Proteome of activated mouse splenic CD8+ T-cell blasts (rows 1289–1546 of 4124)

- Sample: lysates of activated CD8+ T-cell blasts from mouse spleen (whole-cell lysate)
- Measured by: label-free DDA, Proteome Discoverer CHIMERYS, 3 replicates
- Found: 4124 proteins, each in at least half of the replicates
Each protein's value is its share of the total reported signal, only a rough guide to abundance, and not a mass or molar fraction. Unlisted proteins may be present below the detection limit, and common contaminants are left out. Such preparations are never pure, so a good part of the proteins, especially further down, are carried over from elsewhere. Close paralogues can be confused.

1289. Gamma-parvin (Parvg): 71 ppm, annotated in: cell junction and focal adhesion
1290. T-cell surface antigen CD2 (Cd2): 71 ppm, annotated in: cell membrane
1291. 6-phosphogluconolactonase (Pgls): 71 ppm, annotated in: cytoplasm
1292. U3 small nucleolar RNA-associated protein 18 homolog (Utp18): 71 ppm, annotated in: nucleus and nucleolus
1293. Mitochondrial import receptor subunit TOM34 (Tomm34): 71 ppm, annotated in: cytoplasm and mitochondrion
1294. Cohesin subunit SA-2 (Stag2): 71 ppm, annotated in: nucleus and chromosome
1295. T-cell surface glycoprotein CD3 epsilon chain (Cd3e): 71 ppm, annotated in: cell membrane
1296. Nucleolar complex protein 4 homolog (Noc4l): 71 ppm, annotated in: nucleus and nucleolus
1297. Phosphoribosyl pyrophosphate synthase-associated protein 2 (Prpsap2): 70 ppm
1298. Inosine-5'-monophosphate dehydrogenase 1 (Impdh1): 70 ppm, annotated in: cytoplasm and nucleus
1299. Ribosome biogenesis regulatory protein homolog (Rrs1): 70 ppm, annotated in: nucleus and nucleolus
1300. Nuclear transport factor 2 (Nutf2): 70 ppm, annotated in: cytoplasm and cytosol
1301. SWI/SNF-related matrix-associated actin-dependent regulator of chromatin subfamily D member 2 (Smarcd2): 70 ppm, annotated in: nucleus
1302. Protein kinase C and casein kinase substrate in neurons protein 2 (Pacsin2): 70 ppm, annotated in: cytoplasm and cytoskeleton
1303. Neuroplastin (Nptn): 70 ppm, annotated in: cell membrane and postsynaptic density
1304. Sarcoplasmic/endoplasmic reticulum calcium ATPase 3 (Atp2a3): 70 ppm, annotated in: endoplasmic reticulum and sarcoplasmic reticulum membrane
1305. Ubiquitin carboxyl-terminal hydrolase 15 (Usp15): 70 ppm, annotated in: cytoplasm and nucleus
1306. Pyrroline-5-carboxylate reductase 2 (Pycr2): 69 ppm, annotated in: cytoplasm and mitochondrion
1307. H-2 class I histocompatibility antigen, Q7 alpha chain (H2-Q7): 69 ppm, annotated in: membrane
1308. EH domain-containing protein 4 (Ehd4): 69 ppm, annotated in: early endosome membrane and recycling endosome membrane
1309. Piezo-type mechanosensitive ion channel component 1 (Piezo1): 69 ppm, annotated in: endoplasmic reticulum and cell membrane
1310. Developmentally-regulated GTP-binding protein 2 (Drg2): 69 ppm, annotated in: nucleus and cytoplasm
1311. Nuclear factor of activated T-cells, cytoplasmic 2 (Nfatc2): 69 ppm, annotated in: cytoplasm and nucleus
1312. SAM and SH3 domain-containing protein 3 (Sash3): 68 ppm
1313. Low molecular weight phosphotyrosine protein phosphatase (Acp1): 68 ppm, annotated in: cytoplasm
1314. U3 small nucleolar RNA-associated protein 6 homolog (Utp6): 68 ppm, annotated in: nucleus and nucleolus
1315. Acetyl-CoA acetyltransferase, cytosolic (Acat2): 68 ppm, annotated in: cytoplasm and cytosol
1316. Cullin-2 (Cul2): 68 ppm, annotated in: nucleus
1317. Pleckstrin (Plek): 68 ppm
1318. DNA (cytosine-5)-methyltransferase 3A (Dnmt3a): 68 ppm, annotated in: nucleus and chromosome
1319. TBC1 domain family member 15 (Tbc1d15): 67 ppm, annotated in: cytoplasm
1320. RNA-binding protein NOB1 (Nob1): 67 ppm, annotated in: nucleus
1321. ATP-dependent translocase ABCB1 (Abcb1b): 67 ppm, annotated in: cell membrane and apical cell membrane
1322. Translocation protein SEC63 homolog (Sec63): 67 ppm, annotated in: endoplasmic reticulum
1323. 60S ribosome subunit biogenesis protein NIP7 homolog (Nip7): 67 ppm, annotated in: nucleus and nucleolus
1324. Signal transducer and activator of transcription 4 (Stat4): 67 ppm, annotated in: cytoplasm and nucleus
1325. Nuclear pore complex protein Nup214 (Nup214): 67 ppm, annotated in: nucleus and nuclear pore complex
1326. Casein kinase II subunit beta (Csnk2b): 67 ppm, annotated in: nucleus
1327. General vesicular transport factor p115 (Uso1): 67 ppm, annotated in: cytoplasm and cytosol
1328. Cell division cycle and apoptosis regulator protein 1 (Ccar1): 67 ppm, annotated in: cytoplasm and perinuclear region
1329. Heme oxygenase 2 (Hmox2): 66 ppm, annotated in: microsome membrane and endoplasmic reticulum
1330. DNA-directed RNA polymerases I, II, and III subunit RPABC1 (Polr2e): 66 ppm, annotated in: nucleus and nucleolus
1331. Acylamino-acid-releasing enzyme (Apeh): 66 ppm, annotated in: cytoplasm
1332. NEDD8-activating enzyme E1 catalytic subunit (Uba3): 66 ppm
1333. Titin (Ttn): 66 ppm, annotated in: cytoplasm and nucleus
1334. Endonuclease domain-containing 1 protein (Endod1): 66 ppm, annotated in: secreted
1335. Exosome complex exonuclease RRP42 (Exosc7): 66 ppm, annotated in: nucleus and nucleolus
1336. Short-chain specific acyl-CoA dehydrogenase, mitochondrial (Acads): 66 ppm, annotated in: mitochondrion
1337. La-related protein 4 (Larp4): 66 ppm, annotated in: cytoplasm and stress granule
1338. Spermine synthase (Sms): 66 ppm
1339. Elongator complex protein 1 (Elp1): 65 ppm, annotated in: cytoplasm and nucleus
1340. Glucosamine-6-phosphate deaminase 1 (Gnpda1): 65 ppm, annotated in: cytoplasm
1341. T-cell surface glycoprotein CD8 beta chain (Cd8b): 65 ppm, annotated in: membrane
1342. Nuclear valosin-containing protein-like (Nvl): 65 ppm, annotated in: nucleus and nucleolus
1343. Protein O-GlcNAcase (Oga): 65 ppm, annotated in: cytoplasm and nucleus
1344. Isovaleryl-CoA dehydrogenase, mitochondrial (Ivd): 65 ppm, annotated in: mitochondrion
1345. Isocitrate dehydrogenase [NADP], mitochondrial (Idh2): 65 ppm, annotated in: mitochondrion
1346. DNA polymerase alpha catalytic subunit (Pola1): 64 ppm, annotated in: nucleus and cytoplasm
1347. Ubiquitin carboxyl-terminal hydrolase 25 (Usp25): 64 ppm, annotated in: cytoplasm and nucleus
1348. Prolyl 4-hydroxylase subunit alpha-1 (P4ha1): 64 ppm, annotated in: endoplasmic reticulum
1349. Runt-related transcription factor 3 (Runx3): 64 ppm, annotated in: nucleus and cytoplasm
1350. Tubulin-folding cofactor B (Tbcb): 64 ppm, annotated in: cytoplasm and cytoskeleton
1351. Inhibitor of nuclear factor kappa-B kinase subunit epsilon (Ikbke): 64 ppm, annotated in: cytoplasm and nucleus
1352. Receptor expression-enhancing protein 5 (Reep5): 64 ppm, annotated in: endoplasmic reticulum and sarcoplasmic reticulum membrane
1353. Extended synaptotagmin-2 (Esyt2): 64 ppm, annotated in: cell membrane and endoplasmic reticulum
1354. Apoptosis-associated speck-like protein containing a CARD (Pycard): 64 ppm, annotated in: cytoplasm and inflammasome
1355. Multifunctional methyltransferase subunit TRM112-like protein (Trmt112): 64 ppm, annotated in: nucleus and nucleoplasm
1356. Ras-related protein Rab-1B (Rab1b): 64 ppm, annotated in: cytoplasm and membrane
1357. Ubiquitin carboxyl-terminal hydrolase 9X (Usp9x): 64 ppm, annotated in: cytoplasm and cytosol
1358. Malignant T-cell-amplified sequence 1 (Mcts1): 64 ppm, annotated in: cytoplasm
1359. Mast/stem cell growth factor receptor Kit (Kit): 64 ppm, annotated in: cell membrane and cytoplasm
1360. Cytochrome b-c1 complex subunit Rieske, mitochondrial (Uqcrfs1): 64 ppm, annotated in: mitochondrion
1361. Flt3-interacting zinc finger protein 1 (Fiz1): 64 ppm, annotated in: cytoplasm and nucleus
1362. 1-phosphatidylinositol 4,5-bisphosphate phosphodiesterase beta-3 (Plcb3): 64 ppm, annotated in: cytoplasm and membrane
1363. Monocarboxylate transporter 4 (Slc16a3): 64 ppm, annotated in: cell membrane and basolateral cell membrane
1364. Integrin beta-7 (Itgb7): 64 ppm, annotated in: cell membrane
1365. RNA-binding protein EWS (Ewsr1): 63 ppm, annotated in: nucleus and cytoplasm
1366. Retinol dehydrogenase 11 (Rdh11): 63 ppm, annotated in: endoplasmic reticulum
1367. Rap1 GTPase-GDP dissociation stimulator 1 (Rap1gds1): 63 ppm, annotated in: cytoplasm and cytosol
1368. Cytochrome b5 type B (Cyb5b): 63 ppm, annotated in: mitochondrion
1369. N-alpha-acetyltransferase 10 (Naa10): 63 ppm, annotated in: cytoplasm and nucleus
1370. Serpin B6 (Serpinb6): 63 ppm, annotated in: cytoplasm
1371. E3 ubiquitin-protein ligase RNF213 (Rnf213): 63 ppm, annotated in: cytoplasm and cytosol
1372. Nuclear pore complex protein Nup54 (Nup54): 63 ppm, annotated in: nucleus and nuclear pore complex
1373. Lactoylglutathione lyase (Glo1): 63 ppm
1374. Histone-arginine methyltransferase CARM1 (Carm1): 63 ppm, annotated in: nucleus and cytoplasm
1375. Replication factor C subunit 1 (Rfc1): 63 ppm, annotated in: nucleus
1376. Nuclear autoantigen Sp-100 (Sp100): 63 ppm, annotated in: nucleus and pml body
1377. Signal peptidase complex subunit 3 (Spcs3): 62 ppm, annotated in: endoplasmic reticulum
1378. Sorting nexin-5 (Snx5): 62 ppm, annotated in: endosome and early endosome
1379. GDP-mannose 4,6 dehydratase (Gmds): 62 ppm
1380. tRNA (guanine(6)-N(2))-methyltransferase THUMP3 (Thumpd3): 62 ppm, annotated in: cytoplasm
1381. D-dopachrome decarboxylase (Ddt): 62 ppm, annotated in: cytoplasm
1382. Proto-oncogene c-Rel (Rel): 62 ppm, annotated in: nucleus
1383. WD repeat-containing protein 18 (Wdr18): 62 ppm, annotated in: nucleus and nucleolus
1384. DNA fragmentation factor subunit alpha (Dffa): 62 ppm, annotated in: cytoplasm
1385. Signal-induced proliferation-associated protein 1 (Sipa1): 62 ppm, annotated in: nucleus and cytoplasm
1386. AP-2 complex subunit alpha-2 (Ap2a2): 62 ppm, annotated in: cell membrane and membrane
1387. Alpha-adducin (Add1): 62 ppm, annotated in: cytoplasm and cytoskeleton
1388. Signal-induced proliferation-associated 1-like protein 1 (Sipa1l1): 62 ppm, annotated in: cytoplasm and cytoskeleton
1389. S-phase kinase-associated protein 1 (Skp1): 62 ppm
1390. AP-1 complex subunit gamma-1 (Ap1g1): 62 ppm, annotated in: Golgi and cytoplasmic vesicle
1391. Translation initiation factor eIF2B subunit epsilon (Eif2b5): 61 ppm, annotated in: cytoplasm and cytosol
1392. Phosducin-like protein 3 (Pdcl3): 61 ppm, annotated in: cytoplasm and perinuclear region
1393. Small ribosomal subunit protein eS21 (Rps21): 61 ppm, annotated in: cytoplasm and cytosol
1394. Pachytene checkpoint protein 2 homolog (Trip13): 61 ppm
1395. Mitochondrial import inner membrane translocase subunit TIM50 (Timm50): 61 ppm, annotated in: mitochondrion
1396. RNA helicase aquarius (Aqr): 61 ppm, annotated in: nucleus and nucleoplasm
1397. U3 small nucleolar ribonucleoprotein protein IMP4 (Imp4): 61 ppm, annotated in: nucleus and nucleolus
1398. NADH-cytochrome b5 reductase 3 (Cyb5r3): 61 ppm, annotated in: endoplasmic reticulum and mitochondrion
1399. Proteasome subunit beta type-9 (Psmb9): 61 ppm, annotated in: cytoplasm and nucleus
1400. Thymidylate synthase (Tyms): 61 ppm, annotated in: nucleus and cytoplasm
1401. Pyrin and HIN domain-containing protein 1 (Pyhin1): 61 ppm, annotated in: nucleus
1402. Transcription elongation factor SPT6 (Supt6h): 61 ppm, annotated in: nucleus
1403. Galectin-3-binding protein (Lgals3bp): 60 ppm, annotated in: secreted and extracellular space
1404. Ubiquitin-protein ligase E3A (Ube3a): 60 ppm, annotated in: cytoplasm and nucleus
1405. Hsp70-binding protein 1 (Hspbp1): 60 ppm
1406. Scaffold protein ILK (Ilk): 60 ppm, annotated in: cell junction and focal adhesion
1407. Splicing factor 3B subunit 6 (Sf3b6): 60 ppm, annotated in: nucleus
1408. Protein FAM162A (Fam162a): 60 ppm, annotated in: mitochondrion
1409. AT-rich interactive domain-containing protein 1A (Arid1a): 60 ppm, annotated in: nucleus
1410. WD repeat-containing protein 46 (Wdr46): 60 ppm, annotated in: nucleus and nucleolus
1411. Unconventional myosin-Ic (Myo1c): 60 ppm, annotated in: cytoplasm and nucleus
1412. Vesicle-associated membrane protein-associated protein B (Vapb): 60 ppm, annotated in: endoplasmic reticulum
1413. Vacuolar protein sorting-associated protein 28 homolog (Vps28): 60 ppm, annotated in: cell membrane and late endosome membrane
1414. Mitochondrial import inner membrane translocase subunit TIM44 (Timm44): 60 ppm, annotated in: mitochondrion
1415. Protein disulfide-isomerase TMX3 (Tmx3): 60 ppm, annotated in: endoplasmic reticulum
1416. Rootletin (Crocc): 59 ppm, annotated in: cytoplasm and cytoskeleton
1417. Phosphatidylinositol transfer protein beta isoform (Pitpnb): 59 ppm, annotated in: Golgi and endoplasmic reticulum
1418. Spliceosome associated factor 3, U4/U6 recycling protein (Sart3): 59 ppm, annotated in: nucleus and nucleoplasm
1419. Gamma-soluble NSF attachment protein (Napg): 59 ppm, annotated in: membrane and Golgi
1420. Bcl-2 homologous antagonist/killer (Bak1): 59 ppm, annotated in: mitochondrion
1421. Traf2 and NCK-interacting protein kinase (Tnik): 59 ppm, annotated in: nucleus and cytoplasm
1422. DnaJ homolog subfamily B member 1 (Dnajb1): 59 ppm, annotated in: cytoplasm and nucleus
1423. Programmed cell death protein 6 (Pdcd6): 59 ppm, annotated in: endoplasmic reticulum and cytoplasmic vesicle
1424. Importin subunit alpha-5 (Kpna1): 59 ppm, annotated in: cytoplasm and nucleus
1425. ATP-dependent zinc metalloprotease YME1L1 (Yme1l1): 59 ppm, annotated in: mitochondrion
1426. Polymerase delta-interacting protein 3 (Poldip3): 59 ppm, annotated in: nucleus and cytoplasm
1427. COP9 signalosome complex subunit 7b (Cops7b): 59 ppm, annotated in: cytoplasm and nucleus
1428. Guanine nucleotide-binding protein G(I)/G(S)/G(T) subunit beta-1 (Gnb1): 59 ppm
1429. RNA-binding protein with serine-rich domain 1 (Rnps1): 59 ppm, annotated in: nucleus and cytoplasm
1430. Carabin (Tbc1d10c): 59 ppm
1431. Rab GTPase-binding effector protein 2 (Rabep2): 59 ppm, annotated in: cytoplasm and early endosome
1432. Carbonyl reductase [NADPH] 1 (Cbr1): 58 ppm, annotated in: cytoplasm
1433. Cell division cycle protein 23 homolog (Cdc23): 58 ppm
1434. Interferon-induced transmembrane protein 3 (Ifitm3): 58 ppm, annotated in: cell membrane and late endosome membrane
1435. Regulation of nuclear pre-mRNA domain-containing protein 1B (Rprd1b): 58 ppm, annotated in: nucleus
1436. Serine/threonine-protein phosphatase 2A 65 kDa regulatory subunit A beta isoform (Ppp2r1b): 58 ppm
1437. Coiled-coil and C2 domain-containing protein 1B (Cc2d1b): 58 ppm, annotated in: nucleus
1438. Low-density lipoprotein receptor-related protein 6 (Lrp6): 58 ppm, annotated in: cell membrane and endoplasmic reticulum
1439. Sentrin-specific protease 3 (Senp3): 58 ppm, annotated in: nucleus and nucleolus
1440. Inner centromere protein (Incenp): 58 ppm, annotated in: chromosome and centromere
1441. Paired amphipathic helix protein Sin3a (Sin3a): 58 ppm, annotated in: nucleus and nucleolus
1442. Probable ATP-dependent RNA helicase DDX56 (Ddx56): 58 ppm, annotated in: nucleus and nucleolus
1443. 2-amino-3-ketobutyrate coenzyme A ligase, mitochondrial (Gcat): 58 ppm, annotated in: mitochondrion and nucleus
1444. Methylosome protein WDR77 (Wdr77): 58 ppm, annotated in: nucleus and cytoplasm
1445. Pyruvate carboxylase, mitochondrial (Pc): 58 ppm, annotated in: mitochondrion
1446. GDP-L-fucose synthase (Gfus): 58 ppm
1447. Phosphoenolpyruvate carboxykinase [GTP], mitochondrial (Pck2): 57 ppm, annotated in: mitochondrion
1448. Probable aminopeptidase NPEPL1 (Npepl1): 57 ppm
1449. STE20/SPS1-related proline-alanine-rich protein kinase (Stk39): 57 ppm, annotated in: cytoplasm and nucleus
1450. Conserved oligomeric Golgi complex subunit 7 (Cog7): 57 ppm, annotated in: Golgi
1451. Receptor-interacting serine/threonine-protein kinase 3 (Ripk3): 57 ppm, annotated in: cytoplasm and cytosol
1452. Stomatin-like protein 2, mitochondrial (Stoml2): 57 ppm, annotated in: cell membrane and mitochondrion
1453. Translation initiation factor eIF2B subunit delta (Eif2b4): 57 ppm, annotated in: cytoplasm and cytosol
1454. Scaffold attachment factor B1 (Safb): 57 ppm, annotated in: nucleus
1455. Phosphatidylinositol 4-kinase type 2-beta (Pi4k2b): 57 ppm, annotated in: cytoplasm and cytosol
1456. Suppressor of fused homolog (Sufu): 57 ppm, annotated in: cytoplasm and nucleus
1457. Hippocalcin-like protein 1 (Hpcal1): 57 ppm, annotated in: membrane
1458. Thioredoxin domain-containing protein 17 (Txndc17): 56 ppm, annotated in: cytoplasm
1459. Interferon-induced 35 kDa protein homolog (Ifi35): 56 ppm, annotated in: cytoplasm and nucleus
1460. Replication protein A 14 kDa subunit (Rpa3): 56 ppm, annotated in: nucleus
1461. Phosphomannomutase 2 (Pmm2): 56 ppm, annotated in: cytoplasm
1462. Nucleolysin TIAR (Tial1): 56 ppm, annotated in: nucleus and cytoplasm
1463. Exportin-T (Xpot): 56 ppm, annotated in: nucleus and cytoplasm
1464. Dual E2 ubiquitin-conjugating enzyme/E3 ubiquitin-protein ligase BIRC6 (Birc6): 56 ppm, annotated in: Golgi and endosome
1465. Interferon-inducible GTPase 1 (Iigp1): 56 ppm, annotated in: cytoplasm and nucleus
1466. U6 snRNA-associated Sm-like protein LSm3 (Lsm3): 56 ppm, annotated in: nucleus
1467. Toll-like receptor 1 (Tlr1): 56 ppm, annotated in: cell membrane and cytoplasmic vesicle
1468. Sterol-4-alpha-carboxylate 3-dehydrogenase, decarboxylating (Nsdhl): 56 ppm, annotated in: endoplasmic reticulum and lipid droplet
1469. Calpastatin (Cast): 56 ppm
1470. Small ribosomal subunit protein mS29 (Dap3): 56 ppm, annotated in: mitochondrion
1471. EEF1A lysine methyltransferase 2 (Eef1akmt2): 56 ppm, annotated in: cytoplasm and nucleus
1472. MKI67 FHA domain-interacting nucleolar phosphoprotein (Nifk): 56 ppm, annotated in: nucleus and nucleolus
1473. Probable E3 ubiquitin-protein ligase HERC4 (Herc4): 56 ppm, annotated in: cytoplasm and cytosol
1474. Serine/threonine-protein kinase 24 (Stk24): 55 ppm, annotated in: cytoplasm and nucleus
1475. Protein mono-ADP-ribosyltransferase PARP14 (Parp14): 55 ppm, annotated in: nucleus and cytoplasm
1476. Vacuolar protein sorting-associated protein 26B (Vps26b): 55 ppm, annotated in: cytoplasm and membrane
1477. Nucleoporin Nup37 (Nup37): 55 ppm, annotated in: chromosome and centromere
1478. U4/U6.U5 tri-snRNP-associated protein 1 (Sart1): 55 ppm, annotated in: nucleus
1479. COP9 signalosome complex subunit 6 (Cops6): 55 ppm, annotated in: cytoplasm and nucleus
1480. Polyadenylate-binding protein 2 (Pabpn1): 55 ppm, annotated in: cytoplasm and nucleus
1481. Proteinase-activated receptor 2 (F2rl1): 54 ppm, annotated in: cell membrane
1482. N-acylneuraminate cytidylyltransferase (Cmas): 54 ppm, annotated in: nucleus
1483. Luc7-like protein 3 (Luc7l3): 54 ppm, annotated in: nucleus
1484. Inositol monophosphatase 2 (Impa2): 54 ppm, annotated in: cytoplasm
1485. Alpha-taxilin (Txlna): 54 ppm
1486. Protein mono-ADP-ribosyltransferase PARP9 (Parp9): 54 ppm, annotated in: cytoplasm and cytosol
1487. Peptidyl-prolyl cis-trans isomerase FKBP2 (Fkbp2): 54 ppm, annotated in: endoplasmic reticulum
1488. Phosphatidylinositol-3-phosphatase SAC1 (Sacm1l): 54 ppm, annotated in: endoplasmic reticulum and Golgi
1489. 5'(3')-deoxyribonucleotidase, cytosolic type (Nt5c): 54 ppm, annotated in: cytoplasm
1490. ATP synthase F(0) complex subunit g, mitochondrial (Atp5mg): 54 ppm, annotated in: mitochondrion
1491. ADP-ribosylhydrolase ARH1 (Adprh): 54 ppm
1492. Prefoldin subunit 2 (Pfdn2): 54 ppm, annotated in: nucleus and cytoplasm
1493. ADP-ribosylation factor 4 (Arf4): 53 ppm, annotated in: Golgi and membrane
1494. Beta-catenin-like protein 1 (Ctnnbl1): 53 ppm, annotated in: nucleus
1495. Bromodomain adjacent to zinc finger domain protein 1A (Baz1a): 53 ppm, annotated in: nucleus
1496. Alkyldihydroxyacetonephosphate synthase, peroxisomal (Agps): 53 ppm, annotated in: peroxisome
1497. Centrosomal protein of 55 kDa (Cep55): 53 ppm, annotated in: cytoplasm and cytoskeleton
1498. Leukocyte surface antigen CD53 (Cd53): 53 ppm, annotated in: cell membrane and cell junction
1499. T-lymphocyte surface antigen Ly-9 (Ly9): 53 ppm, annotated in: membrane and cell membrane
1500. Terminal uridylyltransferase 4 (Tut4): 53 ppm, annotated in: nucleus and cytoplasm
1501. E3 ubiquitin-protein ligase HUWE1 (Huwe1): 53 ppm, annotated in: cytoplasm and nucleus
1502. 1-phosphatidylinositol 4,5-bisphosphate phosphodiesterase gamma-1 (Plcg1): 53 ppm, annotated in: cell projection and lamellipodium
1503. Microtubule-associated protein 1S (Map1s): 53 ppm, annotated in: nucleus and cytoplasm
1504. DNA-directed RNA polymerase I subunit RPA1 (Polr1a): 53 ppm, annotated in: nucleus and nucleolus
1505. Aspartyl aminopeptidase (Dnpep): 53 ppm, annotated in: cytoplasm
1506. AMP deaminase 2 (Ampd2): 53 ppm
1507. SEC23-interacting protein (Sec23ip): 53 ppm, annotated in: cytoplasmic vesicle and copii-coated vesicle membrane
1508. Acyl-coenzyme A thioesterase 9, mitochondrial (Acot9): 53 ppm, annotated in: mitochondrion
1509. ADP-ribosylation factor 5 (Arf5): 53 ppm, annotated in: Golgi and cytoplasm
1510. Nuclear pore complex protein Nup50 (Nup50): 53 ppm, annotated in: nucleus and nuclear pore complex
1511. Sorting nexin-6 (Snx6): 52 ppm, annotated in: early endosome membrane and cytoplasmic vesicle
1512. FYN-binding protein 1 (Fyb1): 52 ppm, annotated in: cytoplasm and nucleus
1513. Syntaxin-binding protein 2 (Stxbp2): 52 ppm
1514. Parafibromin (Cdc73): 52 ppm, annotated in: nucleus
1515. Dynactin subunit 2 (Dctn2): 52 ppm, annotated in: cytoplasm and cytoskeleton
1516. Casein kinase I isoform alpha (Csnk1a1): 52 ppm, annotated in: cytoplasm and cytoskeleton
1517. Mitochondrial proton/calcium exchanger protein (Letm1): 52 ppm, annotated in: mitochondrion
1518. Selenide, water dikinase 1 (Sephs1): 52 ppm, annotated in: cell membrane and nucleus
1519. FAST kinase domain-containing protein 4 (Tbrg4): 52 ppm, annotated in: mitochondrion
1520. Histone deacetylase complex subunit SAP18 (Sap18): 52 ppm, annotated in: nucleus and cytoplasm
1521. COP9 signalosome complex subunit 7a (Cops7a): 52 ppm, annotated in: cytoplasm and nucleus
1522. Proteasome assembly chaperone 1 (Psmg1): 52 ppm, annotated in: cytoplasm and endoplasmic reticulum
1523. Importin-4 (Ipo4): 52 ppm, annotated in: cytoplasm and nucleus
1524. Polycomb protein EED (Eed): 52 ppm, annotated in: nucleus and chromosome
1525. Ubiquitin-conjugating enzyme E2 C (Ube2c): 52 ppm
1526. Large proline-rich protein BAG6 (Bag6): 51 ppm, annotated in: cytoplasm and cytosol
1527. Cytochrome c oxidase subunit 6C (Cox6c): 51 ppm, annotated in: mitochondrion
1528. Ribosomal RNA-processing protein 7 homolog A (Rrp7a): 51 ppm, annotated in: nucleus and nucleolus
1529. Serine/threonine-protein phosphatase 6 regulatory subunit 1 (Ppp6r1): 51 ppm, annotated in: cytoplasm
1530. Small ubiquitin-related modifier 1 (Sumo1): 51 ppm, annotated in: nucleus and cytoplasm
1531. Cytochrome c1, heme protein, mitochondrial (Cyc1): 51 ppm, annotated in: mitochondrion
1532. Porphobilinogen deaminase (Hmbs): 51 ppm, annotated in: cytoplasm and cytosol
1533. CAAX prenyl protease 1 homolog (Zmpste24): 51 ppm, annotated in: endoplasmic reticulum and nucleus
1534. Ubiquitin carboxyl-terminal hydrolase CYLD (Cyld): 51 ppm, annotated in: cytoplasm and perinuclear region
1535. RNA 3'-terminal phosphate cyclase-like protein (Rcl1): 51 ppm, annotated in: nucleus and nucleolus
1536. 7-dehydrocholesterol reductase (Dhcr7): 51 ppm, annotated in: endoplasmic reticulum
1537. Protein polybromo-1 (Pbrm1): 50 ppm, annotated in: nucleus
1538. Complement component receptor 1-like protein (Cr1l): 50 ppm, annotated in: membrane
1539. Zinc finger CCCH domain-containing protein 15 (Zc3h15): 50 ppm, annotated in: cytoplasm and nucleus
1540. Ubiquitin carboxyl-terminal hydrolase 4 (Usp4): 50 ppm, annotated in: cytoplasm and nucleus
1541. N-alpha-acetyltransferase 25, NatB auxiliary subunit (Naa25): 50 ppm, annotated in: cytoplasm
1542. Thymidylate kinase (Dtymk): 50 ppm
1543. Alpha-actinin-1 (Actn1): 50 ppm, annotated in: cytoplasm and cytoskeleton
1544. Oligosaccharyltransferase complex subunit OSTC (Ostc): 49 ppm, annotated in: endoplasmic reticulum and membrane
1545. Ribosome biogenesis protein NSA2 homolog (Nsa2): 49 ppm, annotated in: nucleus and nucleolus
1546. Signal-induced proliferation-associated 1-like protein 3 (Sipa1l3): 49 ppm, annotated in: apical cell membrane